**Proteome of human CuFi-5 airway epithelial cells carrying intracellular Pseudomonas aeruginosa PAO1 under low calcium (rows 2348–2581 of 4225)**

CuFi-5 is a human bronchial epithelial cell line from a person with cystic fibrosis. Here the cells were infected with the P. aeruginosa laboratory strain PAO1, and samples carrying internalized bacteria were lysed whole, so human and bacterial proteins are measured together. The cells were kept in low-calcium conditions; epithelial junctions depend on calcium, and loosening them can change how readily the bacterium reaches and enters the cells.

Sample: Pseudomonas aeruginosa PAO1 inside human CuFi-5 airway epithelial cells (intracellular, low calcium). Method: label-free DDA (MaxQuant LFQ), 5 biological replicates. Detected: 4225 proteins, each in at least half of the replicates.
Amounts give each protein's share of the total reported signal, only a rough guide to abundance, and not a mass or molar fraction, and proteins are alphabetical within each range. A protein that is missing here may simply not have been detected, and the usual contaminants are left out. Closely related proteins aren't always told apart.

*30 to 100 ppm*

| symbol | protein id | protein | organism |
| --- | --- | --- | --- |
| ABCD3 | P28288 | ATP-binding cassette sub-family D member 3 | Homo sapiens |
| ACO1 | P21399 | Cytoplasmic aconitate hydratase | Homo sapiens |
| ADPGK | Q9BRR6 | ADP-dependent glucokinase | Homo sapiens |
| AGRN | O00468 | Agrin | Homo sapiens |
| amiB | Q9HUL7 | N-acetylmuramoyl-L-alanine amidase AmiC | Pseudomonas aeruginosa |
| ampDh2 | Q9HT86 | N-acetylmuramoyl-L-alanine amidase | Pseudomonas aeruginosa |
| ANXA8 | P13928 | Annexin A8 | Homo sapiens |
| ARCN1 | P48444 | Coatomer subunit delta | Homo sapiens |
| ARHGAP1 | Q07960 | Rho GTPase-activating protein 1 | Homo sapiens |
| ARPC2 | O15144 | Actin-related protein 2/3 complex subunit 2 | Homo sapiens |
| ATAD1 | Q8NBU5 | Outer mitochondrial transmembrane helix translocase | Homo sapiens |
| atoB | Q9I2A8 | Acetyl-CoA acetyltransferase | Pseudomonas aeruginosa |
| ATP5MF | P56134 | ATP synthase F(0) complex subunit f, mitochondrial | Homo sapiens |
| ATP6AP1 | Q15904 | V-type proton ATPase subunit S1 | Homo sapiens |
| ATP6V0A1 | Q93050 | V-type proton ATPase 116 kDa subunit a 1 | Homo sapiens |
| bauC | Q9I702 | Malonate-semialdehyde dehydrogenase | Pseudomonas aeruginosa |
| BPNT2 | Q9NX62 | Golgi-resident adenosine 3',5'-bisphosphate 3'-phosphatase | Homo sapiens |
| braF | P21629 | High-affinity branched-chain amino acid transport ATP-binding protein BraF | Pseudomonas aeruginosa |
| braG | P21630 | High-affinity branched-chain amino acid transport ATP-binding protein BraG | Pseudomonas aeruginosa |
| BTF3 | P20290 | Transcription factor BTF3 | Homo sapiens |
| CAD | P27708 | Multifunctional protein CAD | Homo sapiens |
| CAPN2 | P17655 | Calpain-2 catalytic subunit | Homo sapiens |
| CAPZA2 | P47755 | F-actin-capping protein subunit alpha-2 | Homo sapiens |
| CCDC51 | Q96ER9 | Mitochondrial potassium channel | Homo sapiens |
| ccpA | P14532 | Cytochrome c551 peroxidase | Pseudomonas aeruginosa |
| CDC37 | Q16543 | Hsp90 co-chaperone Cdc37 | Homo sapiens |
| CDC5L | Q99459 | Cell division cycle 5-like protein | Homo sapiens |
| CEBPZ | Q03701 | CCAAT/enhancer-binding protein zeta | Homo sapiens |
| CHLSN | Q9BRJ6 | Protein cholesin | Homo sapiens |
| CHMP4B | Q9H444 | Charged multivesicular body protein 4b | Homo sapiens |
| chpC | G3XD95 | Probable chemotaxis protein | Pseudomonas aeruginosa |
| CLIC4 | Q9Y696 | Chloride intracellular channel protein 4 | Homo sapiens |
| CLPX | O76031 | ATP-dependent clpX-like chaperone, mitochondrial | Homo sapiens |
| CNN1 | P51911 | Calponin-1 | Homo sapiens |
| CNN2 | Q99439 | Calponin-2 | Homo sapiens |
| COL4A2 | P08572 | Collagen alpha-2(IV) chain | Homo sapiens |
| COPB1 | P53618 | Coatomer subunit beta | Homo sapiens |
| COPB2 | P35606 | Coatomer subunit beta' | Homo sapiens |
| CPE | P16870 | Carboxypeptidase E | Homo sapiens |
| CTBP2 | P56545 | C-terminal-binding protein 2 | Homo sapiens |
| dadA1 | Q9HTQ0 | D-amino acid dehydrogenase 1 | Pseudomonas aeruginosa |
| DAP3 | P51398 | Small ribosomal subunit protein mS29 | Homo sapiens |
| dctP | Q9HU18 | C4-dicarboxylate-binding periplasmic protein DctP | Pseudomonas aeruginosa |
| DCXR | Q7Z4W1 | L-xylulose reductase | Homo sapiens |
| DDX6 | P26196 | Probable ATP-dependent RNA helicase DDX6 | Homo sapiens |
| DHFR | P00374 | Dihydrofolate reductase | Homo sapiens |
| dnaB | Q9HUN3 | Replicative DNA helicase | Pseudomonas aeruginosa |
| DNAJC10 | Q8IXB1 | DnaJ homolog subfamily C member 10 | Homo sapiens |
| DNAJC3 | Q13217 | DnaJ homolog subfamily C member 3 | Homo sapiens |
| DPM1 | O60762 | Dolichol-phosphate mannosyltransferase subunit 1 | Homo sapiens |
| dsbE | Q9I3N1 | Thiol:disulfide interchange protein DsbE | Pseudomonas aeruginosa |
| DYNC1I2 | Q13409 | Cytoplasmic dynein 1 intermediate chain 2 | Homo sapiens |
| EFEMP1 | Q12805 | EGF-containing fibulin-like extracellular matrix protein 1 | Homo sapiens |
| EFNB1 | P98172 | Ephrin-B1 | Homo sapiens |
| ELOC | Q15369 | Elongin-C | Homo sapiens |
| ELOVL1 | Q9BW60 | Very long chain fatty acid elongase 1 | Homo sapiens |
| EMC2 | Q15006 | ER membrane protein complex subunit 2 | Homo sapiens |
| EWSR1 | Q01844 | RNA-binding protein EWS | Homo sapiens |
| exsD | Q9I321 | Transcriptional antiactivator ExsD | Pseudomonas aeruginosa |
| FABP5 | Q01469 | Fatty acid-binding protein 5 | Homo sapiens |
| FAR1 | Q8WVX9 | Fatty acyl-CoA reductase 1 | Homo sapiens |
| FARSB | Q9NSD9 | Phenylalanine--tRNA ligase beta subunit | Homo sapiens |
| fimX | Q9HUK6 | FimX | Pseudomonas aeruginosa |
| FKBP11 | Q9NYL4 | Peptidyl-prolyl cis-trans isomerase FKBP11 | Homo sapiens |
| fliA | P29248 | RNA polymerase sigma factor FliA | Pseudomonas aeruginosa |
| folP | Q9HV49 | Dihydropteroate synthase | Pseudomonas aeruginosa |
| fruR | Q9HY54 | Fructose transport system repressor FruR | Pseudomonas aeruginosa |
| GBA1 | P04062 | Lysosomal acid glucosylceramidase | Homo sapiens |
| gloA | Q9HU72 | Lactoylglutathione lyase | Pseudomonas aeruginosa |
| GNA11 | P29992 | Guanine nucleotide-binding protein subunit alpha-11 | Homo sapiens |
| GOLT1B | Q9Y3E0 | Vesicle transport protein GOT1B | Homo sapiens |
| GOT1 | P17174 | Aspartate aminotransferase, cytoplasmic | Homo sapiens |
| GRSF1 | Q12849 | G-rich sequence factor 1 | Homo sapiens |
| GSTO1 | P78417 | Glutathione S-transferase omega-1 | Homo sapiens |
| HEATR1 | Q9H583 | HEAT repeat-containing protein 1 | Homo sapiens |
| hemH | Q9HVD7 | Ferrochelatase | Pseudomonas aeruginosa |
| HEXA | P06865 | Beta-hexosaminidase subunit alpha | Homo sapiens |
| hprA | Q9HVG5 | Glycerate dehydrogenase | Pseudomonas aeruginosa |
| HPRT1 | P00492 | Hypoxanthine-guanine phosphoribosyltransferase | Homo sapiens |
| IARS2 | Q9NSE4 | Isoleucine--tRNA ligase, mitochondrial | Homo sapiens |
| IFIT1 | P09914 | Antiviral innate immune response effector IFIT1 | Homo sapiens |
| ihfA | Q51472 | Integration host factor subunit alpha | Pseudomonas aeruginosa |
| ILVBL | A1L0T0 | 2-hydroxyacyl-CoA lyase 2 | Homo sapiens |
| IVD | P26440 | Isovaleryl-CoA dehydrogenase, mitochondrial | Homo sapiens |
| KARS1 | Q15046 | Lysine--tRNA ligase | Homo sapiens |
| ldcA | Q9I2S7 | Lysine decarboxylase LdcA | Pseudomonas aeruginosa |
| ligA | Q9I3I4 | DNA ligase | Pseudomonas aeruginosa |
| lolB | P42812 | Outer-membrane lipoprotein LolB | Pseudomonas aeruginosa |
| LUC7L2 | Q9Y383 | Putative RNA-binding protein Luc7-like 2 | Homo sapiens |
| LYAR | Q9NX58 | Cell growth-regulating nucleolar protein | Homo sapiens |
| MACROH2A2 | Q9P0M6 | Core histone macro-H2A.2 | Homo sapiens |
| MAPK1 | P28482 | Mitogen-activated protein kinase 1 | Homo sapiens |
| MCM2 | P49736 | DNA replication licensing factor MCM2 | Homo sapiens |
| mfd | Q9HZK3 | Transcription-repair-coupling factor | Pseudomonas aeruginosa |
| MFF | Q9GZY8 | Mitochondrial fission factor | Homo sapiens |
| mgtE | Q9I544 | Magnesium transporter MgtE | Pseudomonas aeruginosa |
| migA | Q9I5M1 | Alpha-1,6-rhamnosyltransferase MigA | Pseudomonas aeruginosa |
| moaC | Q9HX95 | Cyclic pyranopterin monophosphate synthase | Pseudomonas aeruginosa |
| MRPL27 | Q9P0M9 | Large ribosomal subunit protein bL27m | Homo sapiens |
| MRPL4 | Q9BYD3 | Large ribosomal subunit protein uL4m | Homo sapiens |
| MRPL44 | Q9H9J2 | Large ribosomal subunit protein mL44 | Homo sapiens |
| MRPL9 | Q9BYD2 | Large ribosomal subunit protein bL9m | Homo sapiens |
| MRPS11 | P82912 | Small ribosomal subunit protein uS11m | Homo sapiens |
| MRPS12 | O15235 | Small ribosomal subunit protein uS12m | Homo sapiens |
| MRPS18B | Q9Y676 | Small ribosomal subunit protein mS40 | Homo sapiens |
| MRPS23 | Q9Y3D9 | Small ribosomal subunit protein mS23 | Homo sapiens |
| MRPS30 | Q9NP92 | Large ribosomal subunit protein mL65 | Homo sapiens |
| MRPS6 | P82932 | Small ribosomal subunit protein bS6m | Homo sapiens |
| MRPS9 | P82933 | Small ribosomal subunit protein uS9m | Homo sapiens |
| MT-ND5 | P03915 | NADH-ubiquinone oxidoreductase chain 5 | Homo sapiens |
| mtnB | Q9I342 | Methylthioribulose-1-phosphate dehydratase | Pseudomonas aeruginosa |
| mtnC | Q9I340 | Enolase-phosphatase E1 | Pseudomonas aeruginosa |
| MTX2 | O75431 | Metaxin-2 | Homo sapiens |
| mupP | Q9HZ62 | N-acetylmuramic acid 6-phosphate phosphatase | Pseudomonas aeruginosa |
| nadC | P30819 | Nicotinate-nucleotide pyrophosphorylase [carboxylating] | Pseudomonas aeruginosa |
| NDUFB5 | O43674 | NADH dehydrogenase [ubiquinone] 1 beta subcomplex subunit 5, mitochondrial | Homo sapiens |
| NDUFB6 | O95139 | NADH dehydrogenase [ubiquinone] 1 beta subcomplex subunit 6 | Homo sapiens |
| NDUFB7 | P17568 | NADH dehydrogenase [ubiquinone] 1 beta subcomplex subunit 7 | Homo sapiens |
| NDUFS5 | O43920 | NADH dehydrogenase [ubiquinone] iron-sulfur protein 5 | Homo sapiens |
| nirF | Q51480 | Protein NirF | Pseudomonas aeruginosa |
| nuoM | Q9I0J0 | NADH-quinone oxidoreductase subunit M | Pseudomonas aeruginosa |
| PA0011 | Q9I7B5 | Probable 2-OH-lauroyltransferase | Pseudomonas aeruginosa |
| PA0038 | Q9I794 | Dodecin flavoprotein | Pseudomonas aeruginosa |
| PA0055 | Q9I777 | DUF1993 domain-containing protein | Pseudomonas aeruginosa |
| PA0295 | Q9I6J6 | Probable periplasmic polyamine binding protein | Pseudomonas aeruginosa |
| PA0459 | Q9I659 | Probable ClpA/B protease ATP binding subunit | Pseudomonas aeruginosa |
| PA0653 | G3XDA4 | OsmC family protein | Pseudomonas aeruginosa |
| PA0848 | Q9I593 | Thioredoxin peroxidase | Pseudomonas aeruginosa |
| PA0902 | G3XD13 | Low specificity L-threonine aldolase | Pseudomonas aeruginosa |
| PA0947 | Q9I511 | Uncharacterized protein | Pseudomonas aeruginosa |
| PA1655 | Q9I370 | Probable glutathione S-transferase | Pseudomonas aeruginosa |
| PA1941 | Q9I2G3 | Cytochrome c domain-containing protein | Pseudomonas aeruginosa |
| PA2352 | Q9I1C6 | Probable glycerophosphoryl diester phosphodiesterase | Pseudomonas aeruginosa |
| PA2462 | Q9I120 | Filamentous haemagglutinin FhaB/tRNA nuclease CdiA-like TPS domain-containing protein | Pseudomonas aeruginosa |
| PA2463 | Q9I119 | POTRA domain-containing protein | Pseudomonas aeruginosa |
| PA2732 | Q9I0B0 | Helicase ATP-binding domain-containing protein | Pseudomonas aeruginosa |
| PA3022 | Q9HZI4 | MOSC domain-containing protein | Pseudomonas aeruginosa |
| PA3297 | Q9HYU6 | RNA helicase | Pseudomonas aeruginosa |
| PA3468 | Q9HYD8 | Mechanosensing system component YbdG | Pseudomonas aeruginosa |
| PA3614 | Q9HY12 | MBL fold metallo-hydrolase | Pseudomonas aeruginosa |
| PA3659 | Q9HXY0 | Probable aminotransferase | Pseudomonas aeruginosa |
| PA3753 | P40882 | Uncharacterized protein PA3753 | Pseudomonas aeruginosa |
| PA3838 | Q9HXG6 | Probable ATP-binding component of ABC transporter | Pseudomonas aeruginosa |
| PA4336 | Q9HW65 | DJ-1/PfpI domain-containing protein | Pseudomonas aeruginosa |
| PA4387 | Q9HW17 | Membrane protein FxsA | Pseudomonas aeruginosa |
| PA4434 | Q9HVY1 | Protein tas | Pseudomonas aeruginosa |
| PA4440 | Q9HVX5 | Thioesterase domain-containing protein | Pseudomonas aeruginosa |
| PA4455 | Q9HVW2 | Intermembrane phospholipid transport system permease protein MlaE | Pseudomonas aeruginosa |
| PA4487 | Q9HVT4 | DUF2135 domain-containing protein | Pseudomonas aeruginosa |
| PA4689 | Q9HVA6 | Mce/MlaD domain-containing protein | Pseudomonas aeruginosa |
| PA4709 | Q9HV89 | Probable hemin degrading factor | Pseudomonas aeruginosa |
| PA4722 | Q9HV76 | Aminotransferase | Pseudomonas aeruginosa |
| PA4972 | Q9HUJ3 | DUF3298 domain-containing protein | Pseudomonas aeruginosa |
| PA5027 | Q9HUE2 | UspA domain-containing protein | Pseudomonas aeruginosa |
| PA5176 | Q9HU13 | Nudix hydrolase domain-containing protein | Pseudomonas aeruginosa |
| PA5343 | Q9HTL5 | NAD-dependent epimerase/dehydratase domain-containing protein | Pseudomonas aeruginosa |
| PA5364 | Q9HTJ6 | Probable two-component response regulator | Pseudomonas aeruginosa |
| PA5440 | Q9HTC6 | Probable peptidase | Pseudomonas aeruginosa |
| PA5521 | Q9HT52 | Probable short-chain dehydrogenase | Pseudomonas aeruginosa |
| PAM16/CORO7 | Q9Y3D7 | Mitochondrial import inner membrane translocase subunit TIM16 | Homo sapiens |
| pcm | P45683 | Protein-L-isoaspartate O-methyltransferase | Pseudomonas aeruginosa |
| PDCD6IP | Q8WUM4 | Programmed cell death 6-interacting protein | Homo sapiens |
| pilX | Q9HVM9 | Type 4 fimbrial biogenesis protein PilX | Pseudomonas aeruginosa |
| PITRM1 | Q5JRX3 | Presequence protease, mitochondrial | Homo sapiens |
| pntB | Q9I6T9 | NAD(P) transhydrogenase subunit beta | Pseudomonas aeruginosa |
| ppx | Q9ZN70 | Exopolyphosphatase | Pseudomonas aeruginosa |
| pqsC | Q9I4X1 | 2-heptyl-4(1H)-quinolone synthase subunit PqsC | Pseudomonas aeruginosa |
| PSMA1 | P25786 | Proteasome subunit alpha type-1 | Homo sapiens |
| PSMB3 | P49720 | Proteasome subunit beta type-3 | Homo sapiens |
| PSMB7 | Q99436 | Proteasome subunit beta type-7 | Homo sapiens |
| PSPC1 | Q8WXF1 | Paraspeckle component 1 | Homo sapiens |
| PTGFRN | Q9P2B2 | Prostaglandin F2 receptor negative regulator | Homo sapiens |
| ptsP | G3XD36 | phosphoenolpyruvate--protein phosphotransferase | Pseudomonas aeruginosa |
| PURA | Q00577 | Transcriptional activator protein Pur-alpha | Homo sapiens |
| pvdJ | Q9I181 | PvdJ | Pseudomonas aeruginosa |
| queF | Q9I037 | NADPH-dependent 7-cyano-7-deazaguanine reductase | Pseudomonas aeruginosa |
| RAB5B | P61020 | Ras-related protein Rab-5B | Homo sapiens |
| RFC4 | P35249 | Replication factor C subunit 4 | Homo sapiens |
| rluC | Q9HZM9 | Ribosomal large subunit pseudouridine synthase C | Pseudomonas aeruginosa |
| RMDN1 | Q96DB5 | Regulator of microtubule dynamics protein 1 | Homo sapiens |
| rnd | Q9I450 | Ribonuclease D | Pseudomonas aeruginosa |
| RNH1 | P13489 | Ribonuclease inhibitor | Homo sapiens |
| RPS21 | P63220 | Small ribosomal subunit protein eS21 | Homo sapiens |
| RRAS2 | P62070 | Ras-related protein R-Ras2 | Homo sapiens |
| rsmI | Q9HVZ3 | Ribosomal RNA small subunit methyltransferase I | Pseudomonas aeruginosa |
| SACM1L | Q9NTJ5 | Phosphatidylinositol-3-phosphatase SAC1 | Homo sapiens |
| SART1 | O43290 | U4/U6.U5 tri-snRNP-associated protein 1 | Homo sapiens |
| SDF2L1 | Q9HCN8 | Stromal cell-derived factor 2-like protein 1 | Homo sapiens |
| SDHC | Q99643 | Succinate dehydrogenase cytochrome b560 subunit, mitochondrial | Homo sapiens |
| SEH1L | Q96EE3 | Nucleoporin SEH1 | Homo sapiens |
| SEPTIN11 | Q9NVA2 | Septin-11 | Homo sapiens |
| SERINC1 | Q9NRX5 | Serine incorporator 1 | Homo sapiens |
| SKP1 | P63208 | S-phase kinase-associated protein 1 | Homo sapiens |
| SMC3 | Q9UQE7 | Structural maintenance of chromosomes protein 3 | Homo sapiens |
| SMNDC1 | O75940 | Survival of motor neuron-related-splicing factor 30 | Homo sapiens |
| SPTAN1 | Q13813 | Spectrin alpha chain, non-erythrocytic 1 | Homo sapiens |
| SRPRA | P08240 | Signal recognition particle receptor subunit alpha | Homo sapiens |
| SSRP1 | Q08945 | FACT complex subunit SSRP1 | Homo sapiens |
| TAP2 | Q03519 | Antigen peptide transporter 2 | Homo sapiens |
| TBK1 | Q9UHD2 | Serine/threonine-protein kinase TBK1 | Homo sapiens |
| THBD | P07204 | Thrombomodulin | Homo sapiens |
| THOC5 | Q13769 | THO complex subunit 5 | Homo sapiens |
| thrB | P29364 | Homoserine kinase | Pseudomonas aeruginosa |
| TIMM23 | O14925 | Mitochondrial import inner membrane translocase subunit Tim23 | Homo sapiens |
| TIMP1 | P01033 | Metalloproteinase inhibitor 1 | Homo sapiens |
| TMEM70 | Q9BUB7 | Transmembrane protein 70, mitochondrial | Homo sapiens |
| TMX2 | Q9Y320 | Thioredoxin-related transmembrane protein 2 | Homo sapiens |
| TNIP1 | Q15025 | TNFAIP3-interacting protein 1 | Homo sapiens |
| tolA | P50600 | Tol-Pal system protein TolA | Pseudomonas aeruginosa |
| TOP2A | P11388 | DNA topoisomerase 2-alpha | Homo sapiens |
| TPM1 | Q6ZN40 | Tropomyosin 1 | Homo sapiens |
| TPP1 | O14773 | Tripeptidyl-peptidase 1 | Homo sapiens |
| TRAM1 | Q15629 | Translocating chain-associated membrane protein 1 | Homo sapiens |
| TRIP13 | Q15645 | Pachytene checkpoint protein 2 homolog | Homo sapiens |
| TRMT10C | Q7L0Y3 | tRNA methyltransferase 10 homolog C | Homo sapiens |
| tsaD | Q9I5V7 | tRNA N6-adenosine threonylcarbamoyltransferase | Pseudomonas aeruginosa |
| tssM1 | Q9I755 | Type VI secretion system component TssM1 | Pseudomonas aeruginosa |
| ttcA | Q9I4E6 | tRNA-cytidine(32) 2-sulfurtransferase | Pseudomonas aeruginosa |
| TXNDC17 | Q9BRA2 | Thioredoxin domain-containing protein 17 | Homo sapiens |
| TXNL1 | O43396 | Thioredoxin-like protein 1 | Homo sapiens |
| UBE2V1 | Q13404 | Ubiquitin-conjugating enzyme E2 variant 1 | Homo sapiens |
| ubiB | Q9HUB8 | Probable protein kinase UbiB | Pseudomonas aeruginosa |
| VARS1 | P26640 | Valine--tRNA ligase | Homo sapiens |
| wbpK | Q9HZ81 | Probable NAD-dependent epimerase/dehydratase WbpK | Pseudomonas aeruginosa |
| WDR18 | Q9BV38 | WD repeat-containing protein 18 | Homo sapiens |
| WDR36 | Q8NI36 | WD repeat-containing protein 36 | Homo sapiens |
| WDR82 | Q6UXN9 | WD repeat-containing protein 82 | Homo sapiens |
| wspA | Q9HXT3 | Probable chemotaxis transducer | Pseudomonas aeruginosa |
| xcpQ | P35818 | Secretin XcpQ | Pseudomonas aeruginosa |
| XPO5 | Q9HAV4 | Exportin-5 | Homo sapiens |
| XPOT | O43592 | Exportin-T | Homo sapiens |
| XRN2 | Q9H0D6 | 5'-3' exoribonuclease 2 | Homo sapiens |
| YES1 | P07947 | Tyrosine-protein kinase Yes | Homo sapiens |
| yfiB | Q9I4L6 | Outer-membrane lipoprotein YfiB | Pseudomonas aeruginosa |